Sus scrofa AGPAT3 1-acyl-sn-glycerol-3-phosphate acyltransferase gamma isoform X1

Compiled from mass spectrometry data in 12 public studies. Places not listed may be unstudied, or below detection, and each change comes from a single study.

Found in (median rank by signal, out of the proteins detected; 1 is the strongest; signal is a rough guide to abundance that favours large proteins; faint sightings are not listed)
• granulosa cells	#670 of 3100 (1 study)
• anterior pituitary cells	#1500 of 6400 (1 study)
• pituitary gland	#1700 of 6400 (1 study)
• endometrium	#1500 of 5100 (1 study)
• caudate nucleus	#1600 of 5100 (1 study)
• liver	#2300 of 5600 (1 study)
• cerebral cortex	#2100 of 4600 (1 study)
• longissimus dorsi muscle	#3100 of 5100 (1 study)
• lung	#3500 of 6100 (1 study)
• lung	#3000 of 4600 (1 study)
• pancreas	#4200 of 6500 (2 studies, 4200 to 4300)
• pancreatic ductal organoids	#4900 of 8300 (1 study)